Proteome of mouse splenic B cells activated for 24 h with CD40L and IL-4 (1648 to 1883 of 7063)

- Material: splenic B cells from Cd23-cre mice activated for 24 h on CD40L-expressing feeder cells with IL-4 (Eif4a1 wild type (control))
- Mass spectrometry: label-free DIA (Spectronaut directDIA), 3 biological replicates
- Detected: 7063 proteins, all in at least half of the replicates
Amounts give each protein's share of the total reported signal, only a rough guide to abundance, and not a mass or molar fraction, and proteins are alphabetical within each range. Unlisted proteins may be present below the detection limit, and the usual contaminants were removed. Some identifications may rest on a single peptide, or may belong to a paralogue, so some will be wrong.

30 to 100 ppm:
- Iron-sulfur clusters transporter ABCB7, mitochondrial (Abcb7)
- ATP-binding cassette sub-family F member 3 (Abcf3)
- Acyl-coenzyme A thioesterase 2, mitochondrial (Acot2)
- Acyl-coenzyme A thioesterase 9, mitochondrial (Acot9)
- Aminoacylase-1 (Acy1)
- Adenosine kinase (Adk)
- Activity-dependent neuroprotector homeobox protein (Adnp)
- ADP-ribosylhydrolase ARH3 (Adprs)
- Mitochondrial inner membrane m-AAA protease component AFG3L2 (Afg3l2)
- Arf-GAP domain and FG repeat-containing protein 1 (Agfg1)
- Annexin A4 (Anxa4)
- MICOS complex subunit Mic27 (Apool)
- ADP-ribosylation factor 6 (Arf6)
- Brefeldin A-inhibited guanine nucleotide-exchange protein 2 (Arfgef2)
- Rho GTPase-activating protein 4 (Arhgap4)
- PRA1 family protein 3 (Arl6ip5)
- Endoplasmic reticulum transmembrane helix translocase (Atp13a1)
- ATP synthase F(0) complex subunit k, mitochondrial (Atp5mk)
- Barrier-to-autointegration factor (Banf1)
- B-cell scaffold protein with ankyrin repeats (Bank1)
- BH3-interacting domain death agonist (Bid)
- BolA-like protein 2 (Bola2)
- Lys-63-specific deubiquitinase BRCC36 (Brcc3)
- Basigin (Bsg)
- Transcription factor BTF3 homolog 4 (Btf3l4)
- Caspase recruitment domain-containing protein 11 (Card11)
- Histone-arginine methyltransferase CARM1 (Carm1)
- Caspase-8 (Casp8)
- Core-binding factor subunit beta (Cbfb)
- E3 ubiquitin-protein ligase CBL (Cbl)
- Coiled-coil and C2 domain-containing protein 1B (Cc2d1b)
- CD180 antigen (Cd180)
- CD2 antigen cytoplasmic tail-binding protein 2 (Cd2bp2)
- Leukocyte antigen CD37 (Cd37)
- Cyclin-dependent kinase 2 (Cdk2)
- CUGBP Elav-like family member 2 (Celf2)
- Chromosome alignment-maintaining phosphoprotein 1 (Champ1)
- Coiled-coil-helix-coiled-coil-helix domain-containing protein 2 (Chchd2)
- ATP-dependent Clp protease proteolytic subunit, mitochondrial (Clpp)
- ATP-dependent clpX-like chaperone, mitochondrial (Clpx)
- Coatomer subunit epsilon (Cope)
- COP9 signalosome complex subunit 6 (Cops6)
- COP9 signalosome complex subunit 8 (Cops8)
- Coatomer subunit zeta-1 (Copz1)
- Coronin-1C (Coro1c)
- Copine-3 (Cpne3)
- Cyclic AMP-responsive element-binding protein 1 (Creb1)
- Cullin-2 (Cul2)
- Spliceosome-associated protein CWC15 homolog (Cwc15)
- Cytohesin-1 (Cyth1)
- Protein DDI1 homolog 2 (Ddi2)
- Probable ATP-dependent RNA helicase DDX41 (Ddx41)
- Probable ATP-dependent RNA helicase DDX49 (Ddx49)
- ATP-dependent RNA helicase DDX51 (Ddx51)
- Probable ATP-dependent RNA helicase DDX52 (Ddx52)
- Cytoplasmic dynein 1 intermediate chain 2 (Dync1i2)
- EH domain-containing protein 4 (Ehd4)
- Translation initiation factor eIF2B subunit alpha (Eif2b1)
- Eukaryotic initiation factor 4A-II (Eif4a2)
- Elongin-A (Eloa)
- ESF1 homolog (Esf1)
- Exosome complex component RRP40 (Exosc3)
- Exosome complex component RRP41 (Exosc4)
- Exosome complex component MTR3 (Exosc6)
- Exosome complex exonuclease RRP42 (Exosc7)
- Exosome complex component RRP43 (Exosc8)
- FAS-associated factor 1 (Faf1)
- FAS-associated factor 2 (Faf2)
- Protein FAM50A (Fam50a)
- FK506-binding protein 15 (Fkbp15)
- Peptidyl-prolyl cis-trans isomerase FKBP8 (Fkbp8)
- Friend leukemia integration 1 transcription factor (Fli1)
- Protein FRG1 (Frg1)
- Ferritin heavy chain (Fth1)
- Gamma-aminobutyric acid receptor-associated protein-like 2 (Gabarapl2)
- GA-binding protein alpha chain (Gabpa)
- Golgi-specific brefeldin A-resistance guanine nucleotide exchange factor 1 (Gbf1)
- ADP-ribosylation factor-binding protein GGA2 (Gga2)
- GTPase, IMAP family member 7 (Gimap7)
- GTPase IMAP family member 9 (Gimap9)
- ARF GTPase-activating protein GIT2 (Git2)
- GEM-interacting protein (Gmip)
- Mannose-1-phosphate guanylyltransferase regulatory subunit alpha (Gmppa)
- Golgin subfamily A member 3 (Golga3)
- Golgi reassembly-stacking protein 2 (Gorasp2)
- Protein GPR108 (Gpr108)
- Transcription initiation factor IIB (Gtf2b)
- Class II histocompatibility antigen, M alpha chain (H2-DMa)
- Histone H3.2 (H3c2)
- Histone acetyltransferase type B catalytic subunit (Hat1)
- 3'-5' exoribonuclease HELZ2 (Helz2)
- Protein HGH1 homolog (Hgh1)
- Histone PARylation factor 1 (Hpf1)
- Huntingtin (Htt)
- Isoleucine--tRNA ligase, mitochondrial (Iars2)
- Interferon-induced 35 kDa protein homolog (Ifi35)
- U3 small nucleolar ribonucleoprotein protein IMP3 (Imp3)
- Integrator complex subunit 4 (Ints4)
- Integrator complex subunit 7 (Ints7)
- Interferon regulatory factor 2-binding protein 2 (Irf2bp2)
- Interferon regulatory factor 3 (Irf3)
- Junction plakoglobin (Jup)
- Lipopolysaccharide-responsive and beige-like anchor protein (Lrba)
- Leucine-rich repeat-containing protein 40 (Lrrc40)
- Large subunit GTPase 1 homolog (Lsg1)
- Protein LZIC (Lzic)
- Mannosyl-oligosaccharide 1,2-alpha-mannosidase IA (Man1a1)
- Microtubule-associated protein 1S (Map1s)
- Methionine adenosyltransferase 2 subunit beta (Mat2b)
- Malignant T-cell-amplified sequence 1 (Mcts1)
- Myocyte-specific enhancer factor 2A (Mef2a)
- RNA N(6)-adenosine-methyltransferase METTL16 (Mettl16)
- Mortality factor 4-like protein 1 (Morf4l1)
- Small ribosomal subunit protein mS22 (Mrps22)
- Small ribosomal subunit protein mS27 (Mrps27)
- Small ribosomal subunit protein mS34 (Mrps34)
- Metastasis-associated protein MTA3 (Mta3)
- NEDD8-activating enzyme E1 regulatory subunit (Nae1)
- Condensin complex subunit 1 (Ncapd2)
- NADH dehydrogenase [ubiquinone] 1 beta subcomplex subunit 10 (Ndufb10)
- NADH dehydrogenase [ubiquinone] 1 beta subcomplex subunit 11, mitochondrial (Ndufb11)
- Adaptin ear-binding coat-associated protein 2 (Necap2)
- E3 ubiquitin-protein ligase NEDD4 (Nedd4)
- Ubiquitin-like protein NEDD8 (Nedd8)
- Negative elongation factor B (Nelfb)
- Ribosome quality control complex subunit NEMF (Nemf)
- Nischarin (Nisch)
- Nucleolar protein 10 (Nol10)
- Nucleolar protein 8 (Nol8)
- Cytosolic purine 5'-nucleotidase (Nt5c2)
- NudC domain-containing protein 1 (Nudcd1)
- Nucleoporin NUP188 (Nup188)
- Nucleoporin NUP35 (Nup35)
- Nucleoporin p58/p45 (Nup58)
- Nuclear pore complex protein Nup88 (Nup88)
- Nuclear transport factor 2 (Nutf2)
- Succinyl-CoA:3-ketoacid coenzyme A transferase 1, mitochondrial (Oxct1)
- Serine/threonine-protein kinase PAK 1 (Pak1)
- Pre-B-cell leukemia transcription factor-interacting protein 1 (Pbxip1)
- Programmed cell death protein 6 (Pdcd6)
- Phosducin-like protein (Pdcl)
- Phosducin-like protein 3 (Pdcl3)
- 2',5'-phosphodiesterase 12 (Pde12)
- Xaa-Pro dipeptidase (Pepd)
- Prefoldin subunit 1 (Pfdn1)
- Phosphatidylinositol 4-kinase alpha (Pi4ka)
- Phosphoinositide 3-kinase regulatory subunit 4 (Pik3r4)
- Peptidyl-prolyl cis-trans isomerase NIMA-interacting 1 (Pin1)
- Serine/threonine-protein kinase N1 (Pkn1)
- Pleckstrin (Plek)
- Pyridoxal phosphate homeostasis protein (Plpbp)
- DNA polymerase delta subunit 2 (Pold2)
- DNA-directed RNA polymerase I subunit RPA34 (Polr1g)
- Serine/threonine-protein phosphatase PP1-beta catalytic subunit (Ppp1cb)
- Nuclear inhibitor of protein phosphatase 1 (Ppp1r8)
- Serine/threonine-protein phosphatase 4 catalytic subunit (Ppp4c)
- Serine/threonine-protein phosphatase 4 regulatory subunit 3A (Ppp4r3a)
- Serine/threonine-protein phosphatase 6 catalytic subunit (Ppp6c)
- Pre-mRNA-splicing factor 38B (Prpf38b)
- U4/U6 small nuclear ribonucleoprotein Prp4 (Prpf4)
- Proteasome assembly chaperone 1 (Psmg1)
- Small ribosomal subunit protein mS39 (Ptcd3)
- Tyrosine-protein phosphatase non-receptor type 11 (Ptpn11)
- Peptidyl-tRNA hydrolase 2, mitochondrial (Ptrh2)
- Pumilio homolog 2 (Pum2)
- Pyrroline-5-carboxylate reductase 2 (Pycr2)
- Pyrroline-5-carboxylate reductase 3 (Pycr3)
- Ras-related protein Rab-4B (Rab4b)
- Ras-related protein Rab-6A (Rab6a)
- mRNA export factor (Rae1)
- Probable arginine--tRNA ligase, mitochondrial (Rars2)
- Ras association domain-containing protein 2 (Rassf2)
- Retinoblastoma-binding protein 5 (Rbbp5)
- E3 ubiquitin-protein ligase RBBP6 (Rbbp6)
- Retinol dehydrogenase 11 (Rdh11)
- Transcription factor p65 (Rela)
- Oligoribonuclease, mitochondrial (Rexo2)
- Replication factor C subunit 3 (Rfc3)
- Telomere-associated protein RIF1 (Rif1)
- E3 ubiquitin-protein ligase BRE1A (Rnf20)
- E3 ubiquitin-protein ligase BRE1B (Rnf40)
- Aminopeptidase B (Rnpep)
- RNA polymerase II-associated protein 3 (Rpap3)
- Regulation of nuclear pre-mRNA domain-containing protein 2 (Rprd2)
- Active regulator of SIRT1 (Rps19bp1)
- Small ribosomal subunit protein uS14 (Rps29)
- Ribosomal protein S6 kinase alpha-1 (Rps6ka1)
- RNA polymerase-associated protein RTF1 homolog (Rtf1)
- RUN and FYVE domain-containing protein 1 (Rufy1)
- SR-related CTD-associated factor 11 (Scaf11)
- SR-related and CTD-associated factor 4 (Scaf4)
- Sterol carrier protein 2 (Scp2)
- Vesicle-trafficking protein SEC22b (Sec22b)
- Selenide, water dikinase 1 (Sephs1)
- Septin-11 (Septin11)
- Leukocyte elastase inhibitor (Serpinb9)
- Endophilin-A2 (Sh3gl1)
- Ribosome biogenesis protein SLX9 homolog (Slx9)
- Spermine synthase (Sms)
- C-Jun-amino-terminal kinase-interacting protein 4 (Spag9)
- Squalene monooxygenase (Sqle)
- Signal recognition particle receptor subunit beta (Srprb)
- Serine/arginine-rich splicing factor 9 (Srsf9)
- Single-stranded DNA-binding protein, mitochondrial (Ssbp1)
- Cohesin subunit SA-2 (Stag2)
- Signal-transducing adaptor protein 1 (Stap1)
- Striatin (Strn)
- Syntaxin-7 (Stx7)
- Polycomb protein Suz12 (Suz12)
- KICSTOR complex protein SZT2 (Szt2)
- TBC1 domain family member 1 (Tbc1d1)
- Tubulin-specific chaperone D (Tbcd)
- Tuftelin-interacting protein 11 (Tfip11)
- Protein disulfide-isomerase TMX3 (Tmx3)
- Transportin-3 (Tnpo3)
- E3 ubiquitin/ISG15 ligase TRIM25 (Trim25)
- Telomerase RNA component interacting RNase (Trir)
- Multifunctional methyltransferase subunit TRM112-like protein (Trmt112)
- Tetratricopeptide repeat protein 27 (Ttc27)
- Speckle targeted PIP5K1A-regulated poly(A) polymerase (Tut1)
- Ubiquitin-associated protein 2 (Ubap2)
- Ubiquitin-conjugating enzyme E2 D3 (Ube2d3)
- Ubiquitin-protein ligase E3A (Ube3a)
- URB2 ribosome biogenesis 2 homolog (S. cerevisiae) (Urb2)
- Ubiquitin carboxyl-terminal hydrolase 10 (Usp10)
- Ubiquitin carboxyl-terminal hydrolase 15 (Usp15)
- Ubiquitin carboxyl-terminal hydrolase 4 (Usp4)
- Protein VAC14 homolog (Vac14)
- Protein virilizer homolog (Virma)
- Vacuolar protein sorting-associated protein VTA1 homolog (Vta1)
- Actin-binding protein WASF2 (Wasf2)
- Xaa-Pro aminopeptidase 1 (Xpnpep1)
- Exportin-T (Xpot)
- Transcriptional repressor protein YY1 (Yy1)
- Zinc finger RNA-binding protein (Zfr)
- CAAX prenyl protease 1 homolog (Zmpste24)